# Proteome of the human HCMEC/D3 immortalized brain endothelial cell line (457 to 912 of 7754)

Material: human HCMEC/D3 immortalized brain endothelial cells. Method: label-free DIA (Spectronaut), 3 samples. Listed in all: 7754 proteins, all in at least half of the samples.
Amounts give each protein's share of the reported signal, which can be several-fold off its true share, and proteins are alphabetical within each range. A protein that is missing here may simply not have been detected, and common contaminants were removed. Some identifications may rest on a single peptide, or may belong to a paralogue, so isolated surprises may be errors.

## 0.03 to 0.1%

| Gene | Description |
| --- | --- |
| ACAT1 | Acetyl-CoA acetyltransferase, mitochondrial |
| ACTA1 | Actin, alpha skeletal muscle |
| ACTR1A | Alpha-centractin |
| ACTR2 | Actin-related protein 2 |
| ADSS2 | Adenylosuccinate synthetase isozyme 2 |
| AHSA1 | Activator of 90 kDa heat shock protein ATPase homolog 1 |
| ALCAM | CD166 antigen |
| ANXA11 | Annexin A11 |
| ANXA6 | Annexin A6 |
| ARF3/ARF1 | ADP-ribosylation factor 3 |
| ATAD3A | ATPase family AAA domain-containing protein 3A |
| ATP5MK | ATP synthase F(0) complex subunit k, mitochondrial |
| BUB3 | Mitotic checkpoint protein BUB3 |
| CAPRIN1 | Caprin-1 |
| CD44 | CD44 antigen |
| CD9 | CD9 antigen |
| COPB1 | Coatomer subunit beta |
| COPB2 | Coatomer subunit beta' |
| CORO1C | Coronin-1C |
| COX4I1 | Cytochrome c oxidase subunit 4 isoform 1, mitochondrial |
| COX7A2 | Cytochrome c oxidase subunit 7A2, mitochondrial |
| CTTN | Src substrate cortactin |
| CUTA | Protein CutA |
| DAZAP1 | DAZ-associated protein 1 |
| DLST | Dihydrolipoyllysine-residue succinyltransferase component of 2-oxoglutarate dehydrogenase complex, mitochondrial |
| DNAJA1 | DnaJ homolog subfamily A member 1 |
| DPYSL2 | Dihydropyrimidinase-related protein 2 |
| EDIL3 | EGF-like repeat and discoidin I-like domain-containing protein 3 |
| EIF1 | Eukaryotic translation initiation factor 1 |
| EIF2S3 | Eukaryotic translation initiation factor 2 subunit 3 |
| EIF3B | Eukaryotic translation initiation factor 3 subunit B |
| EIF3I | Eukaryotic translation initiation factor 3 subunit I |
| FDPS | Farnesyl pyrophosphate synthase |
| FH | Fumarate hydratase, mitochondrial |
| FKBP5 | Peptidyl-prolyl cis-trans isomerase FKBP5 |
| FSCN1 | Fascin |
| G3BP2 | Ras GTPase-activating protein-binding protein 2 |
| GLRX3 | Glutaredoxin-3 |
| GNA13 | Guanine nucleotide-binding protein subunit alpha-13 |
| GNB1 | Guanine nucleotide-binding protein G(I)/G(S)/G(T) subunit beta-1 |
| GNB2 | Guanine nucleotide-binding protein G(I)/G(S)/G(T) subunit beta-2 |
| GNG12 | Guanine nucleotide-binding protein G(I)/G(S)/G(O) subunit gamma-12 |
| GNG2 | Guanine nucleotide-binding protein G(I)/G(S)/G(O) subunit gamma-2 |
| HMGA2 | High mobility group protein HMGI-C |
| HPCAL1 | Hippocalcin-like protein 1 |
| HPRT1 | Hypoxanthine-guanine phosphoribosyltransferase |
| HYDIN | Hydrocephalus-inducing protein homolog |
| IARS1 | Isoleucine--tRNA ligase, cytoplasmic |
| IGF2BP2 | Insulin-like growth factor 2 mRNA-binding protein 2 |
| IMPDH2 | Inosine-5'-monophosphate dehydrogenase 2 |
| KHDRBS1 | KH domain-containing, RNA-binding, signal transduction-associated protein 1 |
| LRPPRC | Leucine-rich PPR motif-containing protein, mitochondrial |
| MACROH2A1 | Core histone macro-H2A.1 |
| MAPK1IP1L | MAPK-interacting and spindle-stabilizing protein-like |
| MARCKS | Myristoylated alanine-rich C-kinase substrate |
| MARS1 | Methionine--tRNA ligase, cytoplasmic |
| NEDD8 | Ubiquitin-like protein NEDD8 |
| NQO1 | NAD(P)H dehydrogenase [quinone] 1 |
| NUDT21 | Cleavage and polyadenylation specificity factor subunit 5 |
| NUDT5 | ADP-sugar pyrophosphatase |
| OLA1 | Obg-like ATPase 1 |
| PDCD6IP | Programmed cell death 6-interacting protein |
| PDLIM1 | PDZ and LIM domain protein 1 |
| PFKP | ATP-dependent 6-phosphofructokinase, platelet type |
| PGK2 | Phosphoglycerate kinase 2 |
| PLIN3 | Perilipin-3 |
| PODXL | Podocalyxin |
| PPA1 | Inorganic pyrophosphatase |
| PPM1H | Protein phosphatase 1H |
| PSMA3 | Proteasome subunit alpha type-3 |
| PSMA4 | Proteasome subunit alpha type-4 |
| PSPC1 | Paraspeckle component 1 |
| PYGB | Glycogen phosphorylase, brain form |
| RAB14 | Ras-related protein Rab-14 |
| RAD23B | UV excision repair protein RAD23 homolog B |
| RPL18A | Large ribosomal subunit protein eL20 |
| RPL26 | Large ribosomal subunit protein uL24 |
| RPL31 | Large ribosomal subunit protein eL31 |
| RPL9 | Large ribosomal subunit protein uL6 |
| RPS26 | Small ribosomal subunit protein eS26 |
| S100A13 | Protein S100-A13 |
| SCARB2 | Lysosome membrane protein 2 |
| SEC22B | Vesicle-trafficking protein SEC22b |
| SEPTIN2 | Septin-2 |
| SEPTIN9 | Septin-9 |
| SERPINH1 | Serpin H1 |
| SGTA | Small glutamine-rich tetratricopeptide repeat-containing protein alpha |
| SKI | Ski oncogene |
| SLC25A6 | ADP/ATP translocase 3 |
| SMARCB1 | SWI/SNF-related matrix-associated actin-dependent regulator of chromatin subfamily B member 1 |
| SMC3 | Structural maintenance of chromosomes protein 3 |
| SND1 | Staphylococcal nuclease domain-containing protein 1 |
| SNRNP70 | U1 small nuclear ribonucleoprotein 70 kDa |
| SNRPD2 | Small nuclear ribonucleoprotein Sm D2 |
| SNRPD3 | Small nuclear ribonucleoprotein Sm D3 |
| SPTAN1 | Spectrin alpha chain, non-erythrocytic 1 |
| SQSTM1 | Sequestosome-1 |
| SRM | Spermidine synthase |
| SRSF9 | Serine/arginine-rich splicing factor 9 |
| SSBP1 | Single-stranded DNA-binding protein, mitochondrial |
| SSRP1 | FACT complex subunit SSRP1 |
| STT3A | Dolichyl-diphosphooligosaccharide--protein glycosyltransferase subunit STT3A |
| TARS1 | Threonine--tRNA ligase 1, cytoplasmic |
| TFG | Protein TFG |
| TJP2 | Tight junction protein 2 |
| TLN1 | Talin-1 |
| TMED9 | Transmembrane emp24 domain-containing protein 9 |
| TMX1 | Thioredoxin-related transmembrane protein 1 |
| TOP1 | DNA topoisomerase 1 |
| TSN | Translin |
| UBE2D3 | Ubiquitin-conjugating enzyme E2 D3 |
| UGDH | UDP-glucose 6-dehydrogenase |
| UQCRC1 | Cytochrome b-c1 complex subunit 1, mitochondrial |
| VDAC3 | Non-selective voltage-gated ion channel VDAC3 |
| YWHAG | 14-3-3 protein gamma |

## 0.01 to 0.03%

| Gene name | Protein name |
| --- | --- |
| ABCE1 | ATP-binding cassette sub-family E member 1 |
| ACAT2 | Acetyl-CoA acetyltransferase, cytosolic |
| ACO2 | Aconitate hydratase, mitochondrial |
| ACOT7 | Cytosolic acyl coenzyme A thioester hydrolase |
| ACP1 | Low molecular weight phosphotyrosine protein phosphatase |
| ACSL3 | Fatty acid CoA ligase Acsl3 |
| ACTN2 | Alpha-actinin-2 |
| ADH5 | Alcohol dehydrogenase class-3 |
| ADIRF | Adipogenesis regulatory factor |
| AIMP1 | Aminoacyl tRNA synthase complex-interacting multifunctional protein 1 |
| AK2 | Adenylate kinase 2, mitochondrial |
| AKAP12 | A-kinase anchor protein 12 |
| ANP32B | Acidic leucine-rich nuclear phosphoprotein 32 family member B |
| ANP32E | Acidic leucine-rich nuclear phosphoprotein 32 family member E |
| AP1M1 | AP-1 complex subunit mu-1 |
| AP2B1 | AP-2 complex subunit beta |
| API5 | Apoptosis inhibitor 5 |
| APMAP | Adipocyte plasma membrane-associated protein |
| APRT | Adenine phosphoribosyltransferase |
| ARCN1 | Coatomer subunit delta |
| ARL6IP5 | PRA1 family protein 3 |
| ARPC1B | Actin-related protein 2/3 complex subunit 1B |
| ARPC2 | Actin-related protein 2/3 complex subunit 2 |
| ARPC3 | Actin-related protein 2/3 complex subunit 3 |
| ATIC | Bifunctional purine biosynthesis protein ATIC |
| ATL3 | Atlastin-3 |
| ATP5F1C | ATP synthase F(1) complex subunit gamma, mitochondrial |
| ATP5F1D | ATP synthase F(1) complex subunit delta, mitochondrial |
| ATP5F1E/ATP5F1EP2 | ATP synthase F(1) complex subunit epsilon, mitochondrial |
| ATP5MF | ATP synthase F(0) complex subunit f, mitochondrial |
| ATP5MG | ATP synthase F(0) complex subunit g, mitochondrial |
| ATP5PB | ATP synthase peripheral stalk subunit b, mitochondrial |
| ATP6V0D1 | V-type proton ATPase subunit d 1 |
| ATP6V1D | V-type proton ATPase subunit D |
| B2M | Beta-2-microglobulin |
| BAG2 | BAG family molecular chaperone regulator 2 |
| BAG3 | BAG family molecular chaperone regulator 3 |
| BCLAF1 | Bcl-2-associated transcription factor 1 |
| BTF3 | Transcription factor BTF3 |
| BTF3L4 | Transcription factor BTF3 homolog 4 |
| CACYBP | Calcyclin-binding protein |
| CAND1 | Cullin-associated NEDD8-dissociated protein 1 |
| CAPG | Macrophage-capping protein |
| CAPNS1 | Calpain small subunit 1 |
| CAPZA2 | F-actin-capping protein subunit alpha-2 |
| CBR1 | Carbonyl reductase [NADPH] 1 |
| CBX1 | Chromobox protein homolog 1 |
| CDC42 | Cell division control protein 42 homolog |
| CDCA3 | Cell division cycle-associated protein 3 |
| CDV3 | Protein CDV3 homolog |
| CHCHD3 | MICOS complex subunit MIC19 |
| CHMP4B | Charged multivesicular body protein 4b |
| CIRBP | Cold-inducible RNA-binding protein |
| CMPK1 | UMP-CMP kinase |
| CNIH4 | Protein cornichon homolog 4 |
| CNN2 | Calponin-2 |
| CNP | 2',3'-cyclic-nucleotide 3'-phosphodiesterase |
| COMT | Catechol O-methyltransferase |
| COPE | Coatomer subunit epsilon |
| COPG1 | Coatomer subunit gamma-1 |
| COPZ1 | Coatomer subunit zeta-1 |
| COX6C | Cytochrome c oxidase subunit 6C |
| CPPED1 | Serine/threonine-protein phosphatase CPPED1 |
| CSNK2A1 | Casein kinase II subunit alpha |
| CSNK2B | Casein kinase II subunit beta |
| CSTF2 | Cleavage stimulation factor subunit 2 |
| CTNNA1 | Catenin alpha-1 |
| CTNND1 | Catenin delta-1 |
| CTPS1 | CTP synthase 1 |
| DAD1 | Dolichyl-diphosphooligosaccharide--protein glycosyltransferase subunit DAD1 |
| DARS1 | Aspartate--tRNA ligase, cytoplasmic |
| DBI | Acyl-CoA-binding protein |
| DBN1 | Drebrin |
| DBNL | Drebrin-like protein |
| DCTN2 | Dynactin subunit 2 |
| DDB1 | DNA damage-binding protein 1 |
| DDOST | Dolichyl-diphosphooligosaccharide--protein glycosyltransferase 48 kDa subunit |
| DDT | D-dopachrome decarboxylase |
| DDX1 | ATP-dependent RNA helicase DDX1 |
| DDX18 | ATP-dependent RNA helicase DDX18 |
| DHCR24 | Delta(24)-sterol reductase |
| DIABLO | Diablo IAP-binding mitochondrial protein |
| DNAH5 | Dynein axonemal heavy chain 5 |
| DNAJA2 | DnaJ homolog subfamily A member 2 |
| DNAJB4 | DnaJ homolog subfamily B member 4 |
| DNAJC13 | DnaJ homolog subfamily C member 13 |
| DNAJC9 | DnaJ homolog subfamily C member 9 |
| DPYSL3 | Dihydropyrimidinase-related protein 3 |
| DST | Dystonin |
| DYNLRB1 | Dynein light chain roadblock-type 1 |
| EEF1E1 | Eukaryotic translation elongation factor 1 epsilon-1 |
| EFHD2 | EF-hand domain-containing protein D2 |
| EHD1 | EH domain-containing protein 1 |
| EHD4 | EH domain-containing protein 4 |
| EIF2A | Eukaryotic translation initiation factor 2A |
| EIF3A | Eukaryotic translation initiation factor 3 subunit A |
| EIF3D | Eukaryotic translation initiation factor 3 subunit D |
| EIF3E | Eukaryotic translation initiation factor 3 subunit E |
| EIF3J | Eukaryotic translation initiation factor 3 subunit J |
| EIF3M | Eukaryotic translation initiation factor 3 subunit M |
| EIF4A3 | Eukaryotic initiation factor 4A-III |
| EIF4B | Eukaryotic translation initiation factor 4B |
| EIF4G2 | Eukaryotic translation initiation factor 4 gamma 2 |
| EPB41L2 | Band 4.1-like protein 2 |
| EPN2 | Epsin-2 |
| EPRS1 | Bifunctional glutamate/proline--tRNA ligase |
| ERGIC3 | Endoplasmic reticulum-Golgi intermediate compartment protein 3 |
| ERO1A | ERO1-like protein alpha |
| ESD | S-formylglutathione hydrolase |
| ESYT1 | Extended synaptotagmin-1 |
| ETF1 | Eukaryotic peptide chain release factor subunit 1 |
| ETFB | Electron transfer flavoprotein subunit beta |
| FABP5 | Fatty acid-binding protein 5 |
| FARSB | Phenylalanine--tRNA ligase beta subunit |
| FEN1 | Flap endonuclease 1 |
| FKBP3 | Peptidyl-prolyl cis-trans isomerase FKBP3 |
| FKBP4 | Peptidyl-prolyl cis-trans isomerase FKBP4 |
| FN1 | Fibronectin |
| FUBP3 | Far upstream element-binding protein 3 |
| GARS1 | Glycine--tRNA ligase |
| GBF1 | Golgi-specific brefeldin A-resistance guanine nucleotide exchange factor 1 |
| GBP1 | Guanylate-binding protein 1 |
| GCN1 | Stalled ribosome sensor GCN1 |
| GET3 | ATPase GET3 |
| GMPS | GMP synthase [glutamine-hydrolyzing] |
| GPI | Glucose-6-phosphate isomerase |
| GSN | Gelsolin |
| GSTK1 | Glutathione S-transferase kappa 1 |
| GTPBP4 | GTP-binding protein 4 |
| H1-0 | Histone H1.0 |
| HADHA | Trifunctional enzyme subunit alpha, mitochondrial |
| HARS1 | Histidine--tRNA ligase, cytoplasmic |
| HDAC1 | Histone deacetylase 1 |
| HDGF | Hepatoma-derived growth factor |
| HINT1 | Adenosine 5'-monophosphoramidase HINT1 |
| HK1 | Hexokinase-1 |
| HNRNPR | Heterogeneous nuclear ribonucleoprotein R |
| HP1BP3 | Heterochromatin protein 1-binding protein 3 |
| HSPA4L | Heat shock 70 kDa protein 4L |
| IDH1 | Isocitrate dehydrogenase [NADP] cytoplasmic |
| IDH3A | Isocitrate dehydrogenase [NAD] subunit alpha, mitochondrial |
| IGF2BP3 | Insulin-like growth factor 2 mRNA-binding protein 3 |
| IMMT | MICOS complex subunit MIC60 |
| IPO5 | Importin-5 |
| ISG15 | Ubiquitin-like protein ISG15 |
| ITGA5 | Integrin alpha-5 |
| JADE2 | E3 ubiquitin-protein ligase Jade-2 |
| KIF5B | Kinesin-1 heavy chain |
| KPNA3 | Importin subunit alpha-4 |
| KRT7 | Keratin, type II cytoskeletal 7 |
| LARS1 | Leucine--tRNA ligase, cytoplasmic |
| LIMA1 | LIM domain and actin-binding protein 1 |
| LMAN1 | Protein ERGIC-53 |
| LMAN2 | Vesicular integral-membrane protein VIP36 |
| LRRFIP1 | Leucine-rich repeat flightless-interacting protein 1 |
| LSM3 | U6 snRNA-associated Sm-like protein LSm3 |
| LSM8 | U6 snRNA-associated Sm-like protein LSm8 |
| LUC7L2 | Putative RNA-binding protein Luc7-like 2 |
| MAOA | Amine oxidase [flavin-containing] A |
| MAP1B | Microtubule-associated protein 1B |
| MAPRE1 | Microtubule-associated protein RP/EB family member 1 |
| MAT2A | S-adenosylmethionine synthase isoform type-2 |
| MATR3 | Matrin-3 |
| MCAM | Cell surface glycoprotein MUC18 |
| MCM5 | DNA replication licensing factor MCM5 |
| METAP2 | Methionine aminopeptidase 2 |
| MICA | MHC class I polypeptide-related sequence A |
| MRPL12 | Large ribosomal subunit protein bL12m |
| MTPN | Myotrophin |
| MXRA7 | Matrix-remodeling-associated protein 7 |
| MYLK | Myosin light chain kinase, smooth muscle |
| MYO1C | Unconventional myosin-Ic |
| NAGK | N-acetyl-D-glucosamine kinase |
| NAMPT | Nicotinamide phosphoribosyltransferase |
| NARS1 | Asparagine--tRNA ligase, cytoplasmic |
| NDUFA4 | Cytochrome c oxidase subunit NDUFA4 |
| NDUFV2 | NADH dehydrogenase [ubiquinone] flavoprotein 2, mitochondrial |
| NHERF1 | Na(+)/H(+) exchange regulatory cofactor NHE-RF1 |
| NIBAN2 | Protein Niban 2 |
| NNMT | Nicotinamide N-methyltransferase |
| NOP2 | 28S rRNA (cytosine(4447)-C(5))-methyltransferase |
| NOP58 | Nucleolar protein 58 |
| NOP9 | Nucleolar protein 9 |
| NPEPPS | Puromycin-sensitive aminopeptidase |
| NRAS | GTPase NRas |
| NSF | Vesicle-fusing ATPase |
| NSFL1C | NSFL1 cofactor p47 |
| NUP93 | Nuclear pore complex protein Nup93 |
| NUTF2 | Nuclear transport factor 2 |
| OTUB1 | Ubiquitin thioesterase OTUB1 |
| PABPN1 | Polyadenylate-binding protein 2 |
| PCBP3 | Poly(rC)-binding protein 3 |
| PCMT1 | Protein-L-isoaspartate(D-aspartate) O-methyltransferase |
| PDCD5 | Programmed cell death protein 5 |
| PDHB | Pyruvate dehydrogenase E1 component subunit beta, mitochondrial |
| PEA15 | Astrocytic phosphoprotein PEA-15 |
| PFAS | Phosphoribosylformylglycinamidine synthase |
| PFDN2 | Prefoldin subunit 2 |
| PFDN6 | Prefoldin subunit 6 |
| PGRMC2 | Membrane-associated progesterone receptor component 2 |
| PLOD2 | Procollagen-lysine,2-oxoglutarate 5-dioxygenase 2 |
| PLP2 | Proteolipid protein 2 |
| PML | Protein PML |
| POMP | Proteasome maturation protein |
| PPEF2 | Serine/threonine-protein phosphatase with EF-hands 2 |
| PPP2R1A | Serine/threonine-protein phosphatase 2A 65 kDa regulatory subunit A alpha isoform |
| PRPF19 | Pre-mRNA-processing factor 19 |
| PSIP1 | PC4 and SFRS1-interacting protein |
| PSMA5 | Proteasome subunit alpha type-5 |
| PSMA6 | Proteasome subunit alpha type-6 |
| PSMB2 | Proteasome subunit beta type-2 |
| PSMB5 | Proteasome subunit beta type-5 |
| PSMB6 | Proteasome subunit beta type-6 |
| PSMC1 | 26S proteasome regulatory subunit 4 |
| PSMC3 | 26S proteasome regulatory subunit 6A |
| PSMC5 | 26S proteasome regulatory subunit 8 |
| PSMC6 | 26S proteasome regulatory subunit 10B |
| PSMD1 | 26S proteasome non-ATPase regulatory subunit 1 |
| PSMD13 | 26S proteasome non-ATPase regulatory subunit 13 |
| PSMD2 | 26S proteasome non-ATPase regulatory subunit 2 |
| PSMD3 | 26S proteasome non-ATPase regulatory subunit 3 |
| PSMD4 | 26S proteasome non-ATPase regulatory subunit 4 |
| PSMD7 | 26S proteasome non-ATPase regulatory subunit 7 |
| PSMD8 | 26S proteasome non-ATPase regulatory subunit 8 |
| PSME2 | Proteasome activator complex subunit 2 |
| PSME3 | Proteasome activator complex subunit 3 |
| PTBP3 | Polypyrimidine tract-binding protein 3 |
| PTPA | Serine/threonine-protein phosphatase 2A activator |
| PYGL | Glycogen phosphorylase, liver form |
| PYGM | Glycogen phosphorylase, muscle form |
| QARS1 | Glutamine--tRNA ligase |
| RAB10 | Ras-related protein Rab-10 |
| RAB18 | Ras-related protein Rab-18 |
| RAB2A | Ras-related protein Rab-2A |
| RAB35 | Ras-related protein Rab-35 |
| RALY | RNA-binding protein Raly |
| RALYL | RNA-binding Raly-like protein |
| RAP1B | Ras-related protein Rap-1b |
| RARS1 | Arginine--tRNA ligase, cytoplasmic |
| RBBP4 | Histone-binding protein RBBP4 |
| RBM14 | RNA-binding protein 14 |
| RBM3 | RNA-binding protein 3 |
| RBM39 | RNA-binding protein 39 |
| RBM8A | RNA-binding protein 8A |
| RCC1 | Regulator of chromosome condensation |
| RCN1 | Reticulocalbin-1 |
| RFC1 | Replication factor C subunit 1 |
| RNPS1 | RNA-binding protein with serine-rich domain 1 |
| RPL21 | Large ribosomal subunit protein eL21 |
| RPL30 | Large ribosomal subunit protein eL30 |
| RPL32 | Large ribosomal subunit protein eL32 |
| RPL34 | Large ribosomal subunit protein eL34 |
| RPL35A | Large ribosomal subunit protein eL33 |
| RPN2 | Dolichyl-diphosphooligosaccharide--protein glycosyltransferase subunit 2 |
| RPS24 | Small ribosomal subunit protein eS24 |
| RRM2 | Ribonucleoside-diphosphate reductase subunit M2 |
| RRP12 | RRP12-like protein |
| RRS1 | Ribosome biogenesis regulatory protein homolog |
| RSL1D1 | Ribosomal L1 domain-containing protein 1 |
| RTCB | RNA-splicing ligase RtcB homolog |
| RTN3 | Reticulon-3 |
| RUVBL1 | RuvB-like 1 |
| S100A16 | Protein S100-A16 |
| SARNP | SAP domain-containing ribonucleoprotein |
| SCP2 | Sterol carrier protein 2 |
| SEC31A | Protein transport protein Sec31A |
| SEC61B | Protein transport protein Sec61 subunit beta |
| SELP | P-selectin |
| SEPTIN11 | Septin-11 |
| SERPINB6 | Serpin B6 |
| SERPINB8 | Serpin B8 |
| SF3B1 | Splicing factor 3B subunit 1 |
| SF3B2 | Splicing factor 3B subunit 2 |
| SF3B3 | Splicing factor 3B subunit 3 |
| SFXN1 | Sideroflexin-1 |
| SH3BGRL | Adapter SH3BGRL |
| SH3GL1 | Endophilin-A2 |
| SHMT2 | Serine hydroxymethyltransferase, mitochondrial |
| SKP1 | S-phase kinase-associated protein 1 |
| SLC16A3 | Monocarboxylate transporter 4 |
| SLC25A4 | ADP/ATP translocase 1 |
| SLC30A1 | Proton-coupled zinc antiporter SLC30A1 |
| SLC7A5 | Large neutral amino acids transporter small subunit 1 |
| SNRNP200 | U5 small nuclear ribonucleoprotein 200 kDa helicase |
| SNRPA1 | U2 small nuclear ribonucleoprotein A' |
| SNRPF | Small nuclear ribonucleoprotein F |
| SNX1 | Sorting nexin-1 |
| SNX3 | Sorting nexin-3 |
| SPTBN1 | Spectrin beta chain, non-erythrocytic 1 |
| SQOR | Sulfide:quinone oxidoreductase, mitochondrial |
| SRI | Sorcin |
| SRP14 | Signal recognition particle 14 kDa protein |
| SSR1 | Translocon-associated protein subunit alpha |
| STAT1 | Signal transducer and activator of transcription 1-alpha/beta |
| STOM | Stomatin |
| STRAP | Serine-threonine kinase receptor-associated protein |
| STT3B | Dolichyl-diphosphooligosaccharide--protein glycosyltransferase subunit STT3B |
| STX7 | Syntaxin-7 |
| SULT1E1 | Sulfotransferase 1E1 |
| SWAP70 | Switch-associated protein 70 |
| SYPL1 | Synaptophysin-like protein 1 |
| TAX1BP3 | Tax1-binding protein 3 |
| TBCB | Tubulin-folding cofactor B |
| TECR | Very-long-chain enoyl-CoA reductase |
| TEX2 | Testis-expressed protein 2 |
| TGIF1 | Homeobox protein TGIF1 |
| TMA7 | Translation machinery-associated protein 7 |
| TMED10 | Transmembrane emp24 domain-containing protein 10 |
| TMEM109 | Voltage-gated monoatomic cation channel TMEM109 |
| TMEM43 | Transmembrane protein 43 |
| TOP2A | DNA topoisomerase 2-alpha |
| TOR1AIP1 | Torsin-1A-interacting protein 1 |
| TP53BP1 | TP53-binding protein 1 |
| TPD52L2 | Tumor protein D54 |
| TPR | Nucleoprotein TPR |
| TRIM25 | E3 ubiquitin/ISG15 ligase TRIM25 |
| TRIM56 | E3 ubiquitin-protein ligase TRIM56 |
| TRIOBP | TRIO and F-actin-binding protein |
| TST | Thiosulfate sulfurtransferase |
| TUBA1C | Tubulin alpha-1C chain |
| TUBB2A | Tubulin beta-2A chain |
| TXNDC5 | Thioredoxin domain-containing protein 5 |
| U2AF1 | Splicing factor U2AF 35 kDa subunit |
| U2SURP | U2 snRNP-associated SURP motif-containing protein |
| UBAP2L | Ubiquitin-associated protein 2-like |
| UBE2E1 | Ubiquitin-conjugating enzyme E2 E1 |
| UBE2I | SUMO-conjugating enzyme UBC9 |
| UBE2K | Ubiquitin-conjugating enzyme E2 K |
| UFM1 | Ubiquitin-fold modifier 1 |
| UGGT1 | UDP-glucose:glycoprotein glucosyltransferase 1 |
| UPF1 | Regulator of nonsense transcripts 1 |
| UPF2 | Regulator of nonsense transcripts 2 |
| UQCRC2 | Cytochrome b-c1 complex subunit 2, mitochondrial |
| USP14 | Ubiquitin carboxyl-terminal hydrolase 14 |
| USP5 | Ubiquitin carboxyl-terminal hydrolase 5 |
| VAMP3 | Vesicle-associated membrane protein 3 |
| VARS2 | Valine--tRNA ligase, mitochondrial |
| VPS26A | Vacuolar protein sorting-associated protein 26A |
| WDR77 | Methylosome protein WDR77 |
| YARS1 | Tyrosine--tRNA ligase, cytoplasmic |
| YBX3 | Y-box-binding protein 3 |